# Aspartate--tRNA ligase, mitochondrial (DARS2) in Bos taurus

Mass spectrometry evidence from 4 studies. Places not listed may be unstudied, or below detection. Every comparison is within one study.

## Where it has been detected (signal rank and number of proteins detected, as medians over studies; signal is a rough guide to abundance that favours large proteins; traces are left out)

kidney	no. 1500 of 5200 (1 study)
sperm	no. 1600 of 2500 (1 study)
myoblasts	no. 3000 of 4800 (1 study)

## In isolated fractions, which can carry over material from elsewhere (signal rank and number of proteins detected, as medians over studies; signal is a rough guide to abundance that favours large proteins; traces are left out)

heart, mitochondria	no. 780 of 3500 (1 study)